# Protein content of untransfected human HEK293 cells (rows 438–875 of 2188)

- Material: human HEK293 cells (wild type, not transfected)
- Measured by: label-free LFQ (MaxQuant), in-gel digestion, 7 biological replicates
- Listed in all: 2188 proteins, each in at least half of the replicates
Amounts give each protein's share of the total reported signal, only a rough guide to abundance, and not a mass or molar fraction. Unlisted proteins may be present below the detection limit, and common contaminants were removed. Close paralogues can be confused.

gene	protein	abundance (%)	detected_in
LONP1	Lon protease homolog, mitochondrial	0.038	7/7
PSMB1	Proteasome subunit beta type-1	0.038	7/7
FAM98B	Protein FAM98B	0.038	7/7
DDX21	Nucleolar RNA helicase 2	0.038	7/7
RPL18	Large ribosomal subunit protein eL18	0.038	7/7
RPL28	Large ribosomal subunit protein eL28	0.037	7/7
UBE2N/UBE2NL	Ubiquitin-conjugating enzyme E2 N	0.037	7/7
SNRPN/SNRPB	Small nuclear ribonucleoprotein-associated protein N	0.037	7/7
ECHS1	Enoyl-CoA hydratase, mitochondrial	0.037	7/7
PFAS	Phosphoribosylformylglycinamidine synthase	0.037	7/7
TOP2A	DNA topoisomerase 2-alpha	0.037	7/7
NAMPT	Nicotinamide phosphoribosyltransferase	0.037	7/7
SDHA	Succinate dehydrogenase [ubiquinone] flavoprotein subunit, mitochondrial	0.037	7/7
ACAA2	3-ketoacyl-CoA thiolase, mitochondrial	0.037	7/7
EIF4H	Eukaryotic translation initiation factor 4H	0.036	7/7
MAPRE1	Microtubule-associated protein RP/EB family member 1	0.036	7/7
SOD1	Superoxide dismutase [Cu-Zn]	0.036	7/7
ALDH2	Aldehyde dehydrogenase, mitochondrial	0.036	7/7
SEPTIN7	Septin-7	0.036	7/7
BCLAF1	Bcl-2-associated transcription factor 1	0.036	7/7
DNM1L	Dynamin-1-like protein	0.036	7/7
FARSB	Phenylalanine--tRNA ligase beta subunit	0.036	7/7
PUF60	Poly(U)-binding-splicing factor PUF60	0.036	7/7
COPB1	Coatomer subunit beta	0.036	7/7
RPL30	Large ribosomal subunit protein eL30	0.035	7/7
EIF3C/EIF3CL	Eukaryotic translation initiation factor 3 subunit C	0.035	7/7
HADHB	Trifunctional enzyme subunit beta, mitochondrial	0.035	7/7
COX4I1	Cytochrome c oxidase subunit 4 isoform 1, mitochondrial	0.035	7/7
PSMA2	Proteasome subunit alpha type-2	0.035	7/7
GTF2I	General transcription factor II-I	0.035	7/7
UQCRC1	Cytochrome b-c1 complex subunit 1, mitochondrial	0.035	7/7
BUB3	Mitotic checkpoint protein BUB3	0.034	7/7
HEXB	Beta-hexosaminidase subunit beta	0.034	7/7
H1-10	Histone H1.10	0.034	7/7
GLOD4	Glyoxalase domain-containing protein 4	0.034	7/7
HYOU1	Hypoxia up-regulated protein 1	0.034	7/7
EIF2S1	Eukaryotic translation initiation factor 2 subunit 1	0.034	7/7
PSMA3	Proteasome subunit alpha type-3	0.034	7/7
IDH1	Isocitrate dehydrogenase [NADP] cytoplasmic	0.034	7/7
NDUFS1	NADH-ubiquinone oxidoreductase 75 kDa subunit, mitochondrial	0.034	7/7
PRPF8	Pre-mRNA-processing-splicing factor 8	0.034	7/7
FPPCON_ENSBTAP00000007350		0.033	7/7
API5	Apoptosis inhibitor 5	0.033	7/7
GCN1	Stalled ribosome sensor GCN1	0.033	7/7
SMC3	Structural maintenance of chromosomes protein 3	0.033	7/7
CTPS1	CTP synthase 1	0.033	7/7
ATAD3A	ATPase family AAA domain-containing protein 3A	0.033	7/7
OTUB1	Ubiquitin thioesterase OTUB1	0.033	7/7
RPS24	Small ribosomal subunit protein eS24	0.033	7/7
PSMD7	26S proteasome non-ATPase regulatory subunit 7	0.033	7/7
HK1	Hexokinase-1	0.033	7/7
FUBP3	Far upstream element-binding protein 3	0.033	7/7
PSIP1	PC4 and SFRS1-interacting protein	0.033	7/7
NOP58	Nucleolar protein 58	0.032	7/7
PDCD5	Programmed cell death protein 5	0.032	7/7
DDX6	Probable ATP-dependent RNA helicase DDX6	0.032	7/7
CLIC4	Chloride intracellular channel protein 4	0.032	7/7
KIF5B	Kinesin-1 heavy chain	0.032	7/7
BLMH	Bleomycin hydrolase	0.032	7/7
PSMD13	26S proteasome non-ATPase regulatory subunit 13	0.032	7/7
NSUN2	RNA cytosine C(5)-methyltransferase NSUN2	0.032	7/7
LRRC47	Leucine-rich repeat-containing protein 47	0.032	7/7
CAPZB	F-actin-capping protein subunit beta	0.032	7/7
PRPS2	Ribose-phosphate pyrophosphokinase 2	0.031	7/7
CTTN	Src substrate cortactin	0.031	7/7
MARCKS	Myristoylated alanine-rich C-kinase substrate	0.031	7/7
RANGAP1	Ran GTPase-activating protein 1	0.031	7/7
SNRNP70	U1 small nuclear ribonucleoprotein 70 kDa	0.031	7/7
ATP5PB	ATP synthase peripheral stalk subunit b, mitochondrial	0.031	7/7
ACTR1A	Alpha-centractin	0.031	7/7
PFKP	ATP-dependent 6-phosphofructokinase, platelet type	0.031	7/7
LMAN1	Protein ERGIC-53	0.031	7/7
KARS1	Lysine--tRNA ligase	0.03	7/7
ANXA6	Annexin A6	0.03	7/7
RPN2	Dolichyl-diphosphooligosaccharide--protein glycosyltransferase subunit 2	0.03	7/7
RPS26/RPS26P11	Small ribosomal subunit protein eS26	0.03	7/7
EIF3F	Eukaryotic translation initiation factor 3 subunit F	0.03	7/7
EEF1E1	Eukaryotic translation elongation factor 1 epsilon-1	0.03	7/7
ATP5PD	ATP synthase peripheral stalk subunit d, mitochondrial	0.03	7/7
RAB7A	Ras-related protein Rab-7a	0.03	7/7
ATP2A2	Sarcoplasmic/endoplasmic reticulum calcium ATPase 2	0.03	7/7
ALDH9A1	4-trimethylaminobutyraldehyde dehydrogenase	0.03	7/7
SFXN1	Sideroflexin-1	0.03	7/7
UPF1	Regulator of nonsense transcripts 1	0.029	7/7
TPP1	Tripeptidyl-peptidase 1	0.029	7/7
CAPZA1	F-actin-capping protein subunit alpha-1	0.029	7/7
CORO1C	Coronin-1C	0.029	7/7
RAB6A	Ras-related protein Rab-6A	0.029	7/7
TPM4	Tropomyosin alpha-4 chain	0.029	7/7
PSMC6	26S proteasome regulatory subunit 10B	0.029	7/7
ACTR3	Actin-related protein 3	0.029	7/7
NUDT21	Cleavage and polyadenylation specificity factor subunit 5	0.029	7/7
HDLBP	Vigilin	0.029	7/7
PSMA4	Proteasome subunit alpha type-4	0.029	7/7
MYH10	Myosin-10	0.029	7/7
RPS15	Small ribosomal subunit protein uS19	0.029	7/7
CCAR2	Cell cycle and apoptosis regulator protein 2	0.029	7/7
FH	Fumarate hydratase, mitochondrial	0.029	7/7
SMC1A	Structural maintenance of chromosomes protein 1A	0.029	7/7
EIF4G1	Eukaryotic translation initiation factor 4 gamma 1	0.029	7/7
SOD2	Superoxide dismutase [Mn], mitochondrial	0.029	7/7
SARNP	SAP domain-containing ribonucleoprotein	0.029	7/7
UBE2L3	Ubiquitin-conjugating enzyme E2 L3	0.029	7/7
MSH2	DNA mismatch repair protein Msh2	0.028	7/7
EIF3G	Eukaryotic translation initiation factor 3 subunit G	0.028	7/7
BCAP31	B-cell receptor-associated protein 31	0.028	7/7
HNRNPDL	Heterogeneous nuclear ribonucleoprotein D-like	0.028	7/7
XPO5	Exportin-5	0.028	7/7
SRP72	Signal recognition particle subunit SRP72	0.028	7/7
SNRPE	Small nuclear ribonucleoprotein E	0.028	7/7
ETF1	Eukaryotic peptide chain release factor subunit 1	0.028	7/7
RANBP1	Ran-specific GTPase-activating protein	0.028	6/7
FLOT2	Flotillin-2	0.028	7/7
ECI1	Enoyl-CoA delta isomerase 1, mitochondrial	0.028	7/7
RAP1B/RAP1BL	Ras-related protein Rap-1b	0.027	7/7
TOP1	DNA topoisomerase 1	0.027	7/7
ACOT7	Cytosolic acyl coenzyme A thioester hydrolase	0.027	7/7
PSMB2	Proteasome subunit beta type-2	0.027	7/7
CSTB	Cystatin-B	0.027	7/7
ME2	NAD-dependent malic enzyme, mitochondrial	0.027	7/7
TSN	Translin	0.027	7/7
PGM1	Phosphoglucomutase-1	0.027	7/7
EIF1AX/EIF1AY	Eukaryotic translation initiation factor 1A, X-chromosomal	0.027	7/7
SCIN	Scinderin	0.027	7/7
COPA	Coatomer subunit alpha	0.027	7/7
ANP32A	Acidic leucine-rich nuclear phosphoprotein 32 family member A	0.027	7/7
SLC25A13	Electrogenic aspartate/glutamate antiporter SLC25A13, mitochondrial	0.027	7/7
RPL27A	Large ribosomal subunit protein uL15	0.027	7/7
MAGOHB	Protein mago nashi homolog 2	0.027	7/7
PSMD14	26S proteasome non-ATPase regulatory subunit 14	0.027	7/7
TXNRD1	Thioredoxin reductase 1, cytoplasmic	0.026	7/7
MAT2A	S-adenosylmethionine synthase isoform type-2	0.026	7/7
RPL19	Large ribosomal subunit protein eL19	0.026	7/7
HP1BP3	Heterochromatin protein 1-binding protein 3	0.026	7/7
PSMB4	Proteasome subunit beta type-4	0.026	7/7
DLAT	Dihydrolipoyllysine-residue acetyltransferase component of pyruvate dehydrogenase complex, mitochondrial	0.026	7/7
DDX46	Probable ATP-dependent RNA helicase DDX46	0.026	7/7
ESYT1	Extended synaptotagmin-1	0.026	7/7
WARS1	Tryptophan--tRNA ligase, cytoplasmic	0.026	7/7
SUB1	Activated RNA polymerase II transcriptional coactivator p15	0.026	7/7
TUBB6	Tubulin beta-6 chain	0.026	7/7
PSMD6	26S proteasome non-ATPase regulatory subunit 6	0.026	7/7
SNRPA1	U2 small nuclear ribonucleoprotein A'	0.026	7/7
SEPTIN11	Septin-11	0.025	7/7
CSNK2A1/CSNK2A3	Casein kinase II subunit alpha	0.025	7/7
PDCD6IP	Programmed cell death 6-interacting protein	0.025	7/7
EIF3D	Eukaryotic translation initiation factor 3 subunit D	0.025	7/7
RSL1D1	Ribosomal L1 domain-containing protein 1	0.025	6/7
BTF3	Transcription factor BTF3	0.025	7/7
VDAC3	Non-selective voltage-gated ion channel VDAC3	0.025	7/7
TXNL1	Thioredoxin-like protein 1	0.025	7/7
PSMB3	Proteasome subunit beta type-3	0.025	7/7
USP14	Ubiquitin carboxyl-terminal hydrolase 14	0.025	7/7
DKC1	H/ACA ribonucleoprotein complex subunit DKC1	0.025	7/7
GSR	Glutathione reductase, mitochondrial	0.025	7/7
FLOT1	Flotillin-1	0.024	7/7
PDLIM1	PDZ and LIM domain protein 1	0.024	7/7
PDHB	Pyruvate dehydrogenase E1 component subunit beta, mitochondrial	0.024	7/7
PSMD12	26S proteasome non-ATPase regulatory subunit 12	0.024	7/7
NMT1	Glycylpeptide N-tetradecanoyltransferase 1	0.024	7/7
FDPS	Farnesyl pyrophosphate synthase	0.024	7/7
ARCN1	Coatomer subunit delta	0.024	7/7
GATD3	Glutamine amidotransferase-like class 1 domain-containing protein 3, mitochondrial	0.024	7/7
APMAP	Adipocyte plasma membrane-associated protein	0.024	7/7
NDUFS3	NADH dehydrogenase [ubiquinone] iron-sulfur protein 3, mitochondrial	0.024	7/7
EPB41L2	Band 4.1-like protein 2	0.024	7/7
DNM2	Dynamin-2	0.024	7/7
TYMS	Thymidylate synthase	0.024	7/7
YWHAH	14-3-3 protein eta	0.024	7/7
SF3A3	Splicing factor 3A subunit 3	0.024	7/7
DDAH1	N(G),N(G)-dimethylarginine dimethylaminohydrolase 1	0.024	7/7
SRP14	Signal recognition particle 14 kDa protein	0.024	7/7
RPL18A	Large ribosomal subunit protein eL20	0.024	7/7
ECH1	Delta(3,5)-Delta(2,4)-dienoyl-CoA isomerase, mitochondrial	0.024	7/7
PSME3	Proteasome activator complex subunit 3	0.024	7/7
TIMM50	Mitochondrial import inner membrane translocase subunit TIM50	0.024	7/7
HNRNPUL1	Heterogeneous nuclear ribonucleoprotein U-like protein 1	0.024	7/7
PSMB6	Proteasome subunit beta type-6	0.024	7/7
SERPINB6	Serpin B6	0.023	7/7
NAP1L4	Nucleosome assembly protein 1-like 4	0.023	7/7
GPD2	Glycerol-3-phosphate dehydrogenase, mitochondrial	0.023	7/7
RNPEP	Aminopeptidase B	0.023	7/7
THRAP3	Thyroid hormone receptor-associated protein 3	0.023	7/7
SLC1A5	Neutral amino acid transporter B(0)	0.023	7/7
RAB14	Ras-related protein Rab-14	0.023	7/7
LUC7L2	Putative RNA-binding protein Luc7-like 2	0.023	7/7
NUP93	Nuclear pore complex protein Nup93	0.023	7/7
SMCHD1	Structural maintenance of chromosomes flexible hinge domain-containing protein 1	0.023	7/7
LBR	Delta(14)-sterol reductase LBR	0.023	7/7
IPO7	Importin-7	0.023	7/7
PGM3	Phosphoacetylglucosamine mutase	0.023	7/7
U2AF1	Splicing factor U2AF 35 kDa subunit	0.023	7/7
PPP2CA	Serine/threonine-protein phosphatase 2A catalytic subunit alpha isoform	0.022	7/7
UGP2	UTP--glucose-1-phosphate uridylyltransferase	0.022	7/7
BASP1	Brain acid soluble protein 1	0.022	7/7
PGLS	6-phosphogluconolactonase	0.022	7/7
YBX1	Y-box-binding protein 1	0.022	6/7
SUPT5H	Transcription elongation factor SPT5	0.022	7/7
FLNB	Filamin-B	0.022	6/7
PIN1	Peptidyl-prolyl cis-trans isomerase NIMA-interacting 1	0.022	7/7
CALM3/CALM2/CALM1	Calmodulin-3	0.022	6/7
ATP5MG	ATP synthase F(0) complex subunit g, mitochondrial	0.022	7/7
PAFAH1B3	Platelet-activating factor acetylhydrolase IB subunit alpha1	0.022	7/7
PSMD8	26S proteasome non-ATPase regulatory subunit 8	0.022	7/7
UBE2M	NEDD8-conjugating enzyme Ubc12	0.022	7/7
PELP1	Proline-, glutamic acid- and leucine-rich protein 1	0.022	7/7
SEC22B	Vesicle-trafficking protein SEC22b	0.022	7/7
NAXE	NAD(P)H-hydrate epimerase	0.022	7/7
RPS12	Small ribosomal subunit protein eS12	0.022	7/7
PEPD	Xaa-Pro dipeptidase	0.022	7/7
BZW1	eIF5-mimic protein 2	0.022	7/7
ADSS2	Adenylosuccinate synthetase isozyme 2	0.022	7/7
HDAC2	Histone deacetylase 2	0.022	7/7
RAC1/RAC2	Ras-related C3 botulinum toxin substrate 1	0.022	7/7
MAPK1	Mitogen-activated protein kinase 1	0.021	7/7
TTLL12	Tubulin--tyrosine ligase-like protein 12	0.021	7/7
CTNNA1	Catenin alpha-1	0.021	7/7
RBM39	RNA-binding protein 39	0.021	7/7
HSPH1	Heat shock protein 105 kDa	0.021	7/7
HCFC1	Host cell factor 1	0.021	7/7
ABCF1	ATP-binding cassette sub-family F member 1	0.021	7/7
CDC5L	Cell division cycle 5-like protein	0.021	7/7
SRP68	Signal recognition particle subunit SRP68	0.021	7/7
NUDT5	ADP-sugar pyrophosphatase	0.021	7/7
RPL38	Large ribosomal subunit protein eL38	0.021	7/7
BLVRA	Biliverdin reductase A	0.021	7/7
RPS21	Small ribosomal subunit protein eS21	0.021	6/7
CPNE3	Copine-3	0.021	7/7
GLRX3	Glutaredoxin-3	0.021	7/7
PDCD6	Programmed cell death protein 6	0.021	7/7
IRS4	Insulin receptor substrate 4	0.021	7/7
ARPC2	Actin-related protein 2/3 complex subunit 2	0.021	7/7
SULT1A1/SULT1A2	Sulfotransferase 1A1	0.021	7/7
PITRM1	Presequence protease, mitochondrial	0.021	7/7
AGK	Acylglycerol kinase, mitochondrial	0.021	7/7
TNPO1	Transportin-1	0.021	7/7
RRM1	Ribonucleoside-diphosphate reductase large subunit	0.021	7/7
EIF3M	Eukaryotic translation initiation factor 3 subunit M	0.021	7/7
LMAN2	Vesicular integral-membrane protein VIP36	0.021	7/7
RBM4	RNA-binding protein 4	0.02	7/7
APEX1	DNA repair nuclease/redox regulator APEX1	0.02	7/7
CNN3	Calponin-3	0.02	7/7
TBCA	Tubulin-specific chaperone A	0.02	6/7
MTHFD1L	Monofunctional C1-tetrahydrofolate synthase, mitochondrial	0.02	7/7
GDI1	Rab GDP dissociation inhibitor alpha	0.02	7/7
AKR1A1	Aldo-keto reductase family 1 member A1	0.02	7/7
VAPA	Vesicle-associated membrane protein-associated protein A	0.02	7/7
USP7	Ubiquitin carboxyl-terminal hydrolase 7	0.02	7/7
PTGES3	Prostaglandin E synthase 3	0.02	7/7
ACTR2	Actin-related protein 2	0.02	7/7
ADSL	Adenylosuccinate lyase	0.02	7/7
ACADVL	Very long-chain specific acyl-CoA dehydrogenase, mitochondrial	0.02	7/7
SAR1A	Small COPII coat GTPase SAR1A	0.02	7/7
SRRT	Serrate RNA effector molecule homolog	0.02	7/7
CPVL	Probable serine carboxypeptidase CPVL	0.02	7/7
IGF2BP2	Insulin-like growth factor 2 mRNA-binding protein 2	0.02	7/7
NANS	N-acetylneuraminate-9-phosphate synthase	0.02	7/7
RTN4	Reticulon-4	0.02	7/7
OXCT1	Succinyl-CoA:3-ketoacid coenzyme A transferase 1, mitochondrial	0.02	7/7
VAT1	Synaptic vesicle membrane protein VAT-1 homolog	0.019	7/7
SF1	Splicing factor 1	0.019	7/7
PREP	Prolyl endopeptidase	0.019	7/7
HADH	Hydroxyacyl-coenzyme A dehydrogenase, mitochondrial	0.019	7/7
HDGF	Hepatoma-derived growth factor	0.019	6/7
FHL1	Four and a half LIM domains protein 1	0.019	7/7
TUBA1A/TUBA3D/TUBA3C/…	Tubulin alpha-1A chain	0.019	7/7
SNRNP40	U5 small nuclear ribonucleoprotein 40 kDa protein	0.019	7/7
TOMM22	Mitochondrial import receptor subunit TOM22 homolog	0.019	7/7
HAT1	Histone acetyltransferase type B catalytic subunit	0.019	7/7
BSG	Basigin	0.019	7/7
NSF	Vesicle-fusing ATPase	0.019	7/7
FABP5	Fatty acid-binding protein 5	0.019	7/7
RPS27	Small ribosomal subunit protein eS27	0.019	6/7
COX5A	Cytochrome c oxidase subunit 5A, mitochondrial	0.019	6/7
HEXA	Beta-hexosaminidase subunit alpha	0.019	7/7
TPR	Nucleoprotein TPR	0.019	7/7
ATP1B3	Sodium/potassium-transporting ATPase subunit beta-3	0.019	7/7
PFKL	ATP-dependent 6-phosphofructokinase, liver type	0.019	7/7
ATP5MF	ATP synthase F(0) complex subunit f, mitochondrial	0.019	6/7
COPG1	Coatomer subunit gamma-1	0.019	7/7
RECQL	ATP-dependent DNA helicase Q1	0.019	7/7
AHSA1	Activator of 90 kDa heat shock protein ATPase homolog 1	0.019	7/7
DCTN2	Dynactin subunit 2	0.019	7/7
TCOF1	Treacle protein	0.018	7/7
NSFL1C	NSFL1 cofactor p47	0.018	7/7
CPSF6	Cleavage and polyadenylation specificity factor subunit 6	0.018	7/7
DNAJA1	DnaJ homolog subfamily A member 1	0.018	7/7
RPL34	Large ribosomal subunit protein eL34	0.018	6/7
TBCB	Tubulin-folding cofactor B	0.018	6/7
RPL35	Large ribosomal subunit protein uL29	0.018	5/7
SEPTIN9	Septin-9	0.018	7/7
RBM3	RNA-binding protein 3	0.018	7/7
COASY	Bifunctional coenzyme A synthase	0.018	7/7
MYO6	Unconventional myosin-VI	0.018	7/7
EPB41L3	Band 4.1-like protein 3	0.018	7/7
KTN1	Kinectin	0.018	7/7
AFG3L2	Mitochondrial inner membrane m-AAA protease component AFG3L2	0.018	7/7
DAZAP1	DAZ-associated protein 1	0.018	7/7
IARS2	Isoleucine--tRNA ligase, mitochondrial	0.018	7/7
NUMA1	Nuclear mitotic apparatus protein 1	0.018	7/7
HSD17B12	Very-long-chain 3-oxoacyl-CoA reductase	0.018	7/7
PPM1G	Protein phosphatase 1G	0.018	7/7
ESD	S-formylglutathione hydrolase	0.018	7/7
EIF3H	Eukaryotic translation initiation factor 3 subunit H	0.018	7/7
RHOA	Transforming protein RhoA	0.018	7/7
ATP6V1A	V-type proton ATPase catalytic subunit A	0.017	7/7
TIMM44	Mitochondrial import inner membrane translocase subunit TIM44	0.017	7/7
NDUFS2	NADH dehydrogenase [ubiquinone] iron-sulfur protein 2, mitochondrial	0.017	7/7
UGGT1	UDP-glucose:glycoprotein glucosyltransferase 1	0.017	7/7
COPB2	Coatomer subunit beta'	0.017	7/7
IDH3B	Isocitrate dehydrogenase [NAD] subunit beta, mitochondrial	0.017	7/7
FARSA	Phenylalanine--tRNA ligase alpha subunit	0.017	7/7
RPA2	Replication protein A 32 kDa subunit	0.017	7/7
PLD3	5'-3' exonuclease PLD3	0.017	6/7
HMGN2	Non-histone chromosomal protein HMG-17	0.017	5/7
NCBP1	Nuclear cap-binding protein subunit 1	0.017	7/7
IDH2	Isocitrate dehydrogenase [NADP], mitochondrial	0.017	7/7
ANXA7	Annexin A7	0.017	7/7
AIMP1	Aminoacyl tRNA synthase complex-interacting multifunctional protein 1	0.017	7/7
RO60	RNA-binding protein RO60	0.017	7/7
TFAM	Transcription factor A, mitochondrial	0.017	7/7
CARS1	Cysteine--tRNA ligase, cytoplasmic	0.017	7/7
CALD1	Caldesmon	0.017	7/7
TIAL1	Nucleolysin TIAR	0.017	7/7
FKBP1A/FKBP1C	Peptidyl-prolyl cis-trans isomerase FKBP1A	0.017	7/7
SBDS	Ribosome maturation protein SBDS	0.017	7/7
SMARCA5	SWI/SNF-related matrix-associated actin-dependent regulator of chromatin subfamily A member 5	0.017	7/7
SRSF9	Serine/arginine-rich splicing factor 9	0.017	7/7
MAP4	Microtubule-associated protein 4	0.017	7/7
CAPZA2	F-actin-capping protein subunit alpha-2	0.017	7/7
RRM2	Ribonucleoside-diphosphate reductase subunit M2	0.017	7/7
PDHA1	Pyruvate dehydrogenase E1 component subunit alpha, somatic form, mitochondrial	0.017	7/7
EIF6	Eukaryotic translation initiation factor 6	0.017	7/7
DPP3	Dipeptidyl peptidase 3	0.017	7/7
CALU	Calumenin	0.017	7/7
GLUL	Glutamine synthetase	0.017	6/7
UBE2I	SUMO-conjugating enzyme UBC9	0.016	7/7
GNAI2	Guanine nucleotide-binding protein G(i) subunit alpha-2	0.016	7/7
ANXA11	Annexin A11	0.016	7/7
RDX	Radixin	0.016	7/7
THOP1	Thimet oligopeptidase	0.016	7/7
PCYOX1	Prenylcysteine oxidase 1	0.016	7/7
PSME1	Proteasome activator complex subunit 1	0.016	7/7
CUL4B	Cullin-4B	0.016	7/7
HNRNPUL2	Heterogeneous nuclear ribonucleoprotein U-like protein 2	0.016	7/7
TPT1	Translationally-controlled tumor protein	0.016	6/7
ELAC2	Zinc phosphodiesterase ELAC protein 2	0.016	7/7
PRPSAP2	Phosphoribosyl pyrophosphate synthase-associated protein 2	0.016	7/7
MOGS	Mannosyl-oligosaccharide glucosidase	0.016	7/7
PITPNB	Phosphatidylinositol transfer protein beta isoform	0.016	7/7
PPP5C	Serine/threonine-protein phosphatase 5	0.016	7/7
COX5B	Cytochrome c oxidase subunit 5B, mitochondrial	0.016	7/7
PMPCA	Mitochondrial-processing peptidase subunit alpha	0.016	7/7
NOP2	28S rRNA (cytosine(4447)-C(5))-methyltransferase	0.016	7/7
RAB10	Ras-related protein Rab-10	0.016	7/7
ITGB1	Integrin beta-1	0.016	7/7
ADAR	Double-stranded RNA-specific adenosine deaminase	0.016	7/7
EIF2S2	Eukaryotic translation initiation factor 2 subunit 2	0.016	7/7
RAD50	DNA repair protein RAD50	0.016	7/7
PSMB7	Proteasome subunit beta type-7	0.016	7/7
COPS4	COP9 signalosome complex subunit 4	0.016	7/7
PRDX5	Peroxiredoxin-5, mitochondrial	0.016	7/7
MSH6	DNA mismatch repair protein Msh6	0.015	7/7
SMC2	Structural maintenance of chromosomes protein 2	0.015	7/7
MRE11	Double-strand break repair protein MRE11	0.015	7/7
ACADM	Medium-chain specific acyl-CoA dehydrogenase, mitochondrial	0.015	7/7
RBM8A	RNA-binding protein 8A	0.015	6/7
SAFB	Scaffold attachment factor B1	0.015	7/7
ANXA3	Annexin A3	0.015	7/7
RTRAF	RNA transcription, translation and transport factor protein	0.015	7/7
CA2	Carbonic anhydrase 2	0.015	7/7
EWSR1	RNA-binding protein EWS	0.015	7/7
DDX42	ATP-dependent RNA helicase DDX42	0.015	7/7
ACIN1	Apoptotic chromatin condensation inducer in the nucleus	0.015	7/7
DTYMK	Thymidylate kinase	0.015	7/7
CUTA	Protein CutA	0.015	6/7
EIF3K	Eukaryotic translation initiation factor 3 subunit K	0.015	7/7
SMU1	WD40 repeat-containing protein SMU1	0.015	7/7
ERH	Enhancer of rudimentary homolog	0.015	4/7
FXR1	RNA-binding protein FXR1	0.015	7/7
PGRMC1	Membrane-associated progesterone receptor component 1	0.015	7/7
SDHB	Succinate dehydrogenase [ubiquinone] iron-sulfur subunit, mitochondrial	0.015	7/7
BTF3L4	Transcription factor BTF3 homolog 4	0.015	6/7
AGPS	Alkyldihydroxyacetonephosphate synthase, peroxisomal	0.015	7/7
EEF1A2	Elongation factor 1-alpha 2	0.015	6/7
RAD23B	UV excision repair protein RAD23 homolog B	0.015	7/7
RNH1	Ribonuclease inhibitor	0.015	7/7
CDC42	Cell division control protein 42 homolog	0.015	7/7
MAT2B	Methionine adenosyltransferase 2 subunit beta	0.015	7/7
TMED10	Transmembrane emp24 domain-containing protein 10	0.015	6/7
SNX2	Sorting nexin-2	0.015	7/7
DNAJC7	DnaJ homolog subfamily C member 7	0.014	7/7
ACTL6A	Actin-like protein 6A	0.014	7/7
AIMP2	Aminoacyl tRNA synthase complex-interacting multifunctional protein 2	0.014	7/7
XPNPEP1	Xaa-Pro aminopeptidase 1	0.014	7/7
DDT/DDTL	D-dopachrome decarboxylase	0.014	7/7
ACP1	Low molecular weight phosphotyrosine protein phosphatase	0.014	7/7
RAB2A	Ras-related protein Rab-2A	0.014	7/7
PURA	Transcriptional activator protein Pur-alpha	0.014	7/7
EIF4B	Eukaryotic translation initiation factor 4B	0.014	7/7
PGAM5	Serine/threonine-protein phosphatase PGAM5, mitochondrial	0.014	7/7
EIF5B	Eukaryotic translation initiation factor 5B	0.014	7/7
ANP32E	Acidic leucine-rich nuclear phosphoprotein 32 family member E	0.014	7/7
TXNDC17	Thioredoxin domain-containing protein 17	0.014	7/7
ARMT1	Damage-control phosphatase ARMT1	0.014	7/7
POLDIP3	Polymerase delta-interacting protein 3	0.014	7/7
CSDE1	Cold shock domain-containing protein E1	0.014	7/7
PAFAH1B1	Platelet-activating factor acetylhydrolase IB subunit beta	0.014	7/7
LAP3	Cytosol aminopeptidase	0.014	7/7
LETM1	Mitochondrial proton/calcium exchanger protein	0.014	7/7
EDC4	Enhancer of mRNA-decapping protein 4	0.014	7/7
SNRPB2	U2 small nuclear ribonucleoprotein B''	0.014	7/7
VTA1	Vacuolar protein sorting-associated protein VTA1 homolog	0.014	7/7
DLST	Dihydrolipoyllysine-residue succinyltransferase component of 2-oxoglutarate dehydrogenase complex, mitochondrial	0.014	7/7
GLS	Glutaminase kidney isoform, mitochondrial	0.014	7/7
BCCIP	BRCA2 and CDKN1A-interacting protein	0.014	7/7
ENO2	Gamma-enolase	0.014	6/7
IPO9	Importin-9	0.013	7/7
TFRC	Transferrin receptor protein 1	0.013	7/7
NUP155	Nuclear pore complex protein Nup155	0.013	7/7
CSRP2	Cysteine and glycine-rich protein 2	0.013	7/7
COPS3	COP9 signalosome complex subunit 3	0.013	7/7
TPM3	Tropomyosin alpha-3 chain	0.013	5/7
PYCR2	Pyrroline-5-carboxylate reductase 2	0.013	7/7
PSPC1	Paraspeckle component 1	0.013	7/7
LASP1	LIM and SH3 domain protein 1	0.013	7/7
CHCHD3	MICOS complex subunit MIC19	0.013	7/7
MRTO4	mRNA turnover protein 4 homolog	0.013	7/7
ABCE1	ATP-binding cassette sub-family E member 1	0.013	7/7
PSMD4	26S proteasome non-ATPase regulatory subunit 4	0.013	7/7
SRM	Spermidine synthase	0.013	7/7
PPP2R2A	Serine/threonine-protein phosphatase 2A 55 kDa regulatory subunit B alpha isoform	0.013	7/7
PMPCB	Mitochondrial-processing peptidase subunit beta	0.013	7/7
SARS2	Serine--tRNA ligase, mitochondrial	0.013	7/7
MTHFD2	Bifunctional methylenetetrahydrofolate dehydrogenase/cyclohydrolase, mitochondrial	0.013	7/7
DBN1	Drebrin	0.013	7/7
CYC1	Cytochrome c1, heme protein, mitochondrial	0.013	6/7
THOC2	THO complex subunit 2	0.013	7/7